## NCU08436 Alpha/beta hydrolase in Neurospora crassa

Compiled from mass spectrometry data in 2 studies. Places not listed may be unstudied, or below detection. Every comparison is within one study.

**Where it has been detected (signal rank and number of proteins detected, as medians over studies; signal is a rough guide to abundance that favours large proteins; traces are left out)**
conidia | #1200 of 3600 (1 study)
mycelium | #1500 of 3600 (1 study)
cultured cells | #1900 of 3600 (1 study)